Title: EIF3B (Eukaryotic translation initiation factor 3 subunit B), Gallus gallus

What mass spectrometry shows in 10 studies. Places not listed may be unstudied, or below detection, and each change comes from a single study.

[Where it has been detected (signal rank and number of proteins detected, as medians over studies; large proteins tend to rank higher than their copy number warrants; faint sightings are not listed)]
bursa of Fabricius (Gallus gallus with Reticuloendotheliosis virus)  #92 of 5600 (1 study)
DT40 cells  #230 of 5100 (2 studies, 200 to 260)
midbrain  #260 of 5800 (1 study)
chondrogenic micromass culture  #470 of 5900 (1 study)
brain  #520 of 6300 (1 study)
embryonic fibroblasts  #320 of 2300 (1 study)
liver  #940 of 3300 (2 studies, 640 to 1200)

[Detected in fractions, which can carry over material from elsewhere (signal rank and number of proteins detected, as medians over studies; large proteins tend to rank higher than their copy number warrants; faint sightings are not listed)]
DT40 cells, chromatin  #1100 of 4200 (1 study)

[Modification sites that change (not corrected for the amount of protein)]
S144+S146+S156 phosphorylation (A0A1D5PW68): 4 h incubation at 37.8 °C vs diapause, in chicken embryos (blastoderm): 1.6-fold higher (n=3)